== Uncharacterized protein (5575043) in Aedes aegypti ==

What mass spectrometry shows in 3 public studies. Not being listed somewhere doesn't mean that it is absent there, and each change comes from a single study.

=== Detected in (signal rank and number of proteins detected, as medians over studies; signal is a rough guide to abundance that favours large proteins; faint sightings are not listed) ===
testis (Aedes aegypti with Wolbachia pipientis) [no. 33 of 2400 (1 study)]
Aag-2 cells [no. 760 of 1400 (1 study)]
Aag-2 cells (Aedes aegypti with Chikungunya virus) [no. 720 of 1300 (1 study)]

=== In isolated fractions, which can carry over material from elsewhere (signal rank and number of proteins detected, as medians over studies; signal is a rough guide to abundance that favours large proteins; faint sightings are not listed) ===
ovarian follicle, eggshell [no. 25 of 220 (1 study)]

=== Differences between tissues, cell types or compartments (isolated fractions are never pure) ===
Aedes aegypti; early embryo vs testis: quantified only in testis (n=3)